== Schizosaccharomyces pombe gdh2, Probable NAD-specific glutamate dehydrogenase ==

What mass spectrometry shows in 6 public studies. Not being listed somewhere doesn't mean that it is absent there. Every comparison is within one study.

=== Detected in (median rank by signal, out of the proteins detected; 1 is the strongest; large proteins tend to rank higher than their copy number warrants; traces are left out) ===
cultured cells | no. 520 of 1800 (4 studies, 110 to 840)

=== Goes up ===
phosphate-free medium for 4 h vs before starvation [Schizosaccharomyces pombe whole-cell lysates]: 1.6-fold
phosphate-free medium for 8 h vs before starvation [Schizosaccharomyces pombe whole-cell lysates]: 2-fold
phosphate-free medium for 12 h vs before starvation [Schizosaccharomyces pombe whole-cell lysates]: 2.3-fold
phosphate-free medium for 24 h vs before starvation [Schizosaccharomyces pombe whole-cell lysates]: 2.9-fold
phosphate starvation for 12 h vs phosphate-replete medium [culture medium of Schizosaccharomyces pombe cells grown in defined synthetic medium for 12 h]: 3.6-fold (n=3)